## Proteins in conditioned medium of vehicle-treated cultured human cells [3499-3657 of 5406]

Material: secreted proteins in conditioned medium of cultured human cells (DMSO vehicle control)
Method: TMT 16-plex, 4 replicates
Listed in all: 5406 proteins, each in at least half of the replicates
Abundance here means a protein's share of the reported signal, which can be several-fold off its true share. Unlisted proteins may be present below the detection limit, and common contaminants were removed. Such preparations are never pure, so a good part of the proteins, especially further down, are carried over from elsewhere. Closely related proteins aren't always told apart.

| rank | gene | description | amount (ppm) | annotated in |
| --- | --- | --- | --- | --- |
| 3499 | ZC3HC1 | Zinc finger C3HC-type protein 1 | 12 | nucleus |
| 3500 | SMARCB1 | SWI/SNF-related matrix-associated actin-dependent regulator of chromatin subfamily B member 1 | 12 | nucleus |
| 3501 | NCOR2 | Nuclear receptor corepressor 2 | 11 | nucleus |
| 3502 | GGT5 | Glutathione hydrolase 5 proenzyme | 11 | membrane |
| 3503 | DGAT1 | Diacylglycerol O-acyltransferase 1 | 11 | endoplasmic reticulum |
| 3504 | SUCO | SUN domain-containing ossification factor | 11 | rough endoplasmic reticulum membrane |
| 3505 | TMEM87A | Transmembrane protein 87A | 11 | cell membrane and Golgi |
| 3506 | MCMBP | Mini-chromosome maintenance complex-binding protein | 11 | nucleus |
| 3507 | ASCC3 | Activating signal cointegrator 1 complex subunit 3 | 11 | nucleus and cytoplasm |
| 3508 | SUOX | Sulfite oxidase, mitochondrial | 11 | mitochondrion |
| 3509 | PKN1 | Serine/threonine-protein kinase N1 | 11 | cytoplasm and nucleus |
| 3510 | MTX3 | Metaxin-3 | 11 | mitochondrion |
| 3511 | TASOR | Protein TASOR | 11 | nucleus and chromosome |
| 3512 | PAPOLA | Poly(A) polymerase alpha | 11 | cytoplasm and nucleus |
| 3513 | TTC19 | Tetratricopeptide repeat protein 19, mitochondrial | 11 | mitochondrion |
| 3514 | MRPL28 | Large ribosomal subunit protein bL28m | 11 | mitochondrion |
| 3515 | ATP5F1D | ATP synthase F(1) complex subunit delta, mitochondrial | 11 | mitochondrion |
| 3516 | NDUFA7 | NADH dehydrogenase [ubiquinone] 1 alpha subcomplex subunit 7 | 11 | mitochondrion |
| 3517 | UBTF | Nucleolar transcription factor 1 | 11 | nucleus and nucleolus |
| 3518 | ATP6AP2 | Renin receptor | 11 | endoplasmic reticulum and lysosome |
| 3519 | MRPL13 | Large ribosomal subunit protein uL13m | 11 | mitochondrion |
| 3520 | METTL3 | N(6)-adenosine-methyltransferase catalytic subunit METTL3 | 11 | nucleus and cytoplasm |
| 3521 | MYCBP2 | E3 ubiquitin-protein ligase MYCBP2 | 11 | nucleus and cell projection |
| 3522 | RPTOR | Regulatory-associated protein of mTOR | 11 | lysosome and cytoplasm |
| 3523 | MRPL23 | Large ribosomal subunit protein uL23m | 11 | mitochondrion |
| 3524 | FOSL1 | Fos-related antigen 1 | 11 | nucleus |
| 3525 | BCL2L13 | Bcl-2-like protein 13 | 11 | mitochondrion and nucleus |
| 3526 | RAB3GAP1 | Rab3 GTPase-activating protein catalytic subunit | 11 | cytoplasm and endoplasmic reticulum |
| 3527 | DPF2 | Zinc finger protein ubi-d4 | 11 | nucleus and cytoplasm |
| 3528 | NDE1 | Nuclear distribution protein nudE homolog 1 | 11 | cytoplasm and cytoskeleton |
| 3529 | YOD1 | Ubiquitin thioesterase OTU1 | 11 | cytoplasm |
| 3530 | CRNKL1 | Crooked neck-like protein 1 | 11 | nucleus |
| 3531 | RRP1 | Ribosomal RNA processing protein 1 homolog A | 11 | nucleus and nucleolus |
| 3532 | GGCX | Vitamin K-dependent gamma-carboxylase | 11 | endoplasmic reticulum |
| 3533 | TMEM94 | Transmembrane protein 94 | 11 | endoplasmic reticulum |
| 3534 | CMC2 | COX assembly mitochondrial protein 2 homolog | 11 | mitochondrion |
| 3535 | IFNGR1 | Interferon gamma receptor 1 | 11 | cell membrane |
| 3536 | ERMP1 | Endoplasmic reticulum metallopeptidase 1 | 11 | endoplasmic reticulum |
| 3537 | ZC3H4 | Zinc finger CCCH domain-containing protein 4 | 11 | chromosome |
| 3538 | KIFAP3 | Kinesin-associated protein 3 | 11 |  |
| 3539 | MT1H | Metallothionein-1H | 11 |  |
| 3540 | PAF1 | RNA polymerase II-associated factor 1 homolog | 11 | nucleus |
| 3541 | UBE4B | Ubiquitin conjugation factor E4 B | 11 | cytoplasm and nucleus |
| 3542 | SP100 | Nuclear autoantigen Sp-100 | 11 | nucleus and pml body |
| 3543 | CERT1 | Ceramide transfer protein | 11 | cytoplasm and Golgi |
| 3544 | ATP6V1G1 | V-type proton ATPase subunit G 1 | 11 | apical cell membrane |
| 3545 | EMC10 | ER membrane protein complex subunit 10 | 11 | endoplasmic reticulum and secreted |
| 3546 | CYBRD1 | Plasma membrane ascorbate-dependent reductase CYBRD1 | 11 | cell membrane and apical cell membrane |
| 3547 | ANAPC7 | Anaphase-promoting complex subunit 7 | 11 | cytoplasm and cytoskeleton |
| 3548 | PSME4 | Proteasome activator complex subunit 4 | 11 | cytoplasm and cytosol |
| 3549 | LSM1 | U6 snRNA-associated Sm-like protein LSm1 | 11 | cytoplasm and p-body |
| 3550 | DDI2 | Protein DDI1 homolog 2 | 11 | cytoplasm and cytosol |
| 3551 | CHTF18 | Chromosome transmission fidelity protein 18 homolog | 11 | nucleus |
| 3552 | LRRC8C | Volume-regulated anion channel subunit LRRC8C | 11 | cell membrane and endoplasmic reticulum |
| 3553 | THUMPD1 | THUMP domain-containing protein 1 | 11 |  |
| 3554 | PRRC2A | Protein PRRC2A | 11 | cytoplasm and nucleus |
| 3555 | SCLY | Selenocysteine lyase | 11 | cytoplasm and cytosol |
| 3556 | NOM1 | Nucleolar MIF4G domain-containing protein 1 | 11 | nucleus and nucleolus |
| 3557 | FAM98A | Protein FAM98A | 11 |  |
| 3558 | SPECC1 | Cytospin-B | 11 | nucleus and membrane |
| 3559 | LSM14B | Protein LSM14 homolog B | 11 | cytoplasm and cytoplasmic ribonucleoprotein granule |
| 3560 | NUP58 | Nucleoporin p58/p45 | 11 | nucleus and nuclear pore complex |
| 3561 | TBL2 | Transducin beta-like protein 2 | 11 |  |
| 3562 | PTPRE | Receptor-type tyrosine-protein phosphatase epsilon | 11 | cell membrane and cytoplasm |
| 3563 | DNAJA3 | DnaJ homolog subfamily A member 3, mitochondrial | 11 | mitochondrion and cytoplasm |
| 3564 | CYP20A1 | Cytochrome P450 20A1 | 11 | membrane |
| 3565 | PIK3R1 | Phosphatidylinositol 3-kinase regulatory subunit alpha | 11 |  |
| 3566 | NAT10 | RNA cytidine acetyltransferase | 11 | nucleus and nucleolus |
| 3567 | EFHD1 | EF-hand domain-containing protein D1 | 11 | mitochondrion |
| 3568 | TAP1 | Antigen peptide transporter 1 | 11 | endoplasmic reticulum |
| 3569 | PCCB | Propionyl-CoA carboxylase beta chain, mitochondrial | 11 | mitochondrion |
| 3570 | CARHSP1 | Calcium-regulated heat-stable protein 1 | 11 | cytoplasm and p-body |
| 3571 | TERF2IP | Telomeric repeat-binding factor 2-interacting protein 1 | 11 | nucleus and cytoplasm |
| 3572 | LRP5 | Low-density lipoprotein receptor-related protein 5 | 11 | membrane and endoplasmic reticulum |
| 3573 | PQBP1 | Polyglutamine-binding protein 1 | 11 | nucleus and cytoplasmic granule |
| 3574 | RIC8A | Chaperone Ric-8A | 11 | cytoplasm and cell cortex |
| 3575 | TJAP1 | Tight junction-associated protein 1 | 11 | Golgi and cell junction |
| 3576 | PDHX | Pyruvate dehydrogenase protein X component, mitochondrial | 11 | mitochondrion |
| 3577 | NELFCD | Negative elongation factor C/D | 11 | nucleus |
| 3578 | UIMC1 | BRCA1-A complex subunit RAP80 | 11 | nucleus |
| 3579 | CCDC86 | Coiled-coil domain-containing protein 86 | 11 | nucleus and chromosome |
| 3580 | TRIM26 | Tripartite motif-containing protein 26 | 11 | cytoplasm and nucleus |
| 3581 | ARHGAP5 | Rho GTPase-activating protein 5 | 11 | cytoplasm and cell membrane |
| 3582 | INPP1 | Inositol polyphosphate 1-phosphatase | 11 |  |
| 3583 | SIKE1 | Suppressor of IKBKE 1 | 11 | cytoplasm |
| 3584 | CYB5B | Cytochrome b5 type B | 11 | mitochondrion |
| 3585 | RFC4 | Replication factor C subunit 4 | 11 | nucleus |
| 3586 | TIMMDC1 | Complex I assembly factor TIMMDC1, mitochondrial | 11 | mitochondrion |
| 3587 | IGF2BP2 | Insulin-like growth factor 2 mRNA-binding protein 2 | 11 | nucleus and cytoplasm |
| 3588 | ATAD1 | Outer mitochondrial transmembrane helix translocase | 11 | mitochondrion and peroxisome |
| 3589 | MFN2 | Mitofusin-2 | 11 | mitochondrion |
| 3590 | RFC3 | Replication factor C subunit 3 | 11 | nucleus |
| 3591 | INTS14 | Integrator complex subunit 14 | 11 | nucleus |
| 3592 | RCOR1 | REST corepressor 1 | 11 | nucleus |
| 3593 | STX7 | Syntaxin-7 | 11 | early endosome membrane |
| 3594 | ANTXR1 | Anthrax toxin receptor 1 | 10 | cell membrane and cell projection |
| 3595 | OTUD4 | OTU domain-containing protein 4 | 10 | cytoplasm and nucleus |
| 3596 | EIF2B2 | Translation initiation factor eIF2B subunit beta | 10 | cytoplasm and cytosol |
| 3597 | LANCL1 | Glutathione S-transferase LANCL1 | 10 | cytoplasm and cell membrane |
| 3598 | VTI1B | Vesicle transport through interaction with t-SNAREs homolog 1B | 10 | early endosome membrane and late endosome membrane |
| 3599 | DCAF11 | DDB1- and CUL4-associated factor 11 | 10 |  |
| 3600 | YTHDF2 | YTH domain-containing family protein 2 | 10 | cytoplasm and cytosol |
| 3601 | ZNF598 | E3 ubiquitin-protein ligase ZNF598 | 10 | cytoplasm and cytosol |
| 3602 | CAMLG | Guided entry of tail-anchored proteins factor CAMLG | 10 | endoplasmic reticulum |
| 3603 | CREB3L1 | Cyclic AMP-responsive element-binding protein 3-like protein 1 | 10 | endoplasmic reticulum and nucleus |
| 3604 | ERGIC2 | Endoplasmic reticulum-Golgi intermediate compartment protein 2 | 10 | endoplasmic reticulum and Golgi |
| 3605 | UFM1 | Ubiquitin-fold modifier 1 | 10 | nucleus and cytoplasm |
| 3606 | RTN4IP1 | NAD(P)H oxidoreductase RTN4IP1, mitochondrial | 10 | mitochondrion |
| 3607 | DCTD | Deoxycytidylate deaminase | 10 |  |
| 3608 | TRIM16 | Tripartite motif-containing protein 16 | 10 | cytoplasm |
| 3609 | ACOT13 | Acyl-coenzyme A thioesterase 13 | 10 | cytoplasm and cytosol |
| 3610 | THUMPD3 | tRNA (guanine(6)-N(2))-methyltransferase THUMP3 | 10 | cytoplasm |
| 3611 | UQCC2 | Ubiquinol-cytochrome c reductase complex assembly factor 2 | 10 | mitochondrion |
| 3612 | FBXO22 | F-box only protein 22 | 10 | cytoplasm and nucleus |
| 3613 | SCARB1 | Scavenger receptor class B member 1 | 10 | cell membrane and membrane |
| 3614 | MRPL40 | Large ribosomal subunit protein mL40 | 10 | mitochondrion |
| 3615 | NDUFAF1 | Complex I intermediate-associated protein 30, mitochondrial | 10 | mitochondrion |
| 3616 | ZDHHC13 | Palmitoyltransferase ZDHHC13 | 10 | Golgi and cytoplasmic vesicle membrane |
| 3617 | ZDHHC20 | Palmitoyltransferase ZDHHC20 | 10 | Golgi and cell membrane |
| 3618 | SORL1 | Sortilin-related receptor | 10 | Golgi and endosome membrane |
| 3619 | CLIC6 | Chloride intracellular channel protein 6 | 10 | cytoplasm and cell membrane |
| 3620 | CAMSAP2 | Calmodulin-regulated spectrin-associated protein 2 | 10 | cytoplasm and cytoskeleton |
| 3621 | NDUFA11 | NADH dehydrogenase [ubiquinone] 1 alpha subcomplex subunit 11 | 10 | mitochondrion |
| 3622 | GNPTG | N-acetylglucosamine-1-phosphotransferase subunit gamma | 10 | secreted and Golgi |
| 3623 | TOP1 | DNA topoisomerase 1 | 10 | nucleus and nucleolus |
| 3624 | IRF3 | Interferon regulatory factor 3 | 10 | cytoplasm and nucleus |
| 3625 | SLC12A9 | Solute carrier family 12 member 9 | 10 | cell membrane and lysosome |
| 3626 | THOC5 | THO complex subunit 5 | 10 | nucleus and cytoplasm |
| 3627 | RRP12 | RRP12-like protein | 10 | nucleus and nucleolus |
| 3628 | CHCHD6 | MICOS complex subunit MIC25 | 10 | mitochondrion |
| 3629 | ORAI1 | Calcium release-activated calcium channel protein 1 | 10 | cell membrane and basolateral cell membrane |
| 3630 | DMBT1 | Scavenger receptor cysteine-rich domain-containing protein DMBT1 | 10 | secreted |
| 3631 | NRBP1 | Nuclear receptor-binding protein | 10 | cytoplasm and cell cortex |
| 3632 | CD99L2 | CD99 antigen-like protein 2 | 10 | cell membrane and cell junction |
| 3633 | IGSF8 | Immunoglobulin superfamily member 8 | 10 | cell membrane |
| 3634 | NANP | N-acylneuraminate-9-phosphatase | 10 |  |
| 3635 | TLK2 | Serine/threonine-protein kinase tousled-like 2 | 10 | nucleus and nucleoplasm |
| 3636 | ACSS1 | Acetyl-coenzyme A synthetase 2-like, mitochondrial | 10 | mitochondrion |
| 3637 | MECR | Enoyl-[acyl-carrier-protein] reductase, mitochondrial | 10 | mitochondrion and cytoplasm |
| 3638 | PRAF2 | PRA1 family protein 2 | 10 | endosome membrane |
| 3639 | ELOVL1 | Very long chain fatty acid elongase 1 | 10 | endoplasmic reticulum |
| 3640 | AKAP1 | A-kinase anchor protein 1, mitochondrial | 10 | mitochondrion |
| 3641 | COX20 | Cytochrome c oxidase assembly protein COX20, mitochondrial | 10 | mitochondrion |
| 3642 | BPTF | Nucleosome-remodeling factor subunit BPTF | 10 | cytoplasm and nucleus |
| 3643 | PKP3 | Plakophilin-3 | 9.9 | nucleus and cell junction |
| 3644 | SNX18 | Sorting nexin-18 | 9.9 | endomembrane system and endosome membrane |
| 3645 | PIP4K2A | Phosphatidylinositol 5-phosphate 4-kinase type-2 alpha | 9.9 | cell membrane and nucleus |
| 3646 | SEPHS1 | Selenide, water dikinase 1 | 9.9 | cell membrane and nucleus |
| 3647 | PPP1R8 | Nuclear inhibitor of protein phosphatase 1 | 9.9 | nucleus and cytoplasm |
| 3648 | CCND3 | G1/S-specific cyclin-D3 | 9.9 | nucleus and cytoplasm |
| 3649 | LSM3 | U6 snRNA-associated Sm-like protein LSm3 | 9.9 | nucleus |
| 3650 | STK4 | Serine/threonine-protein kinase 4 | 9.9 | cytoplasm and nucleus |
| 3651 | AKAP8 | A-kinase anchor protein 8 | 9.9 | nucleus and nucleolus |
| 3652 | EPCAM | Epithelial cell adhesion molecule | 9.9 | lateral cell membrane and cell junction |
| 3653 | SDR16C5 | Epidermal retinol dehydrogenase 2 | 9.9 | endoplasmic reticulum |
| 3654 | PEX3 | Peroxisomal biogenesis factor 3 | 9.9 | peroxisome |
| 3655 | NUB1 | NEDD8 ultimate buster 1 | 9.8 | nucleus |
| 3656 | SPART | Spartin | 9.8 | cytoplasm and midbody |
| 3657 | ATL2 | Atlastin-2 | 9.8 | endoplasmic reticulum |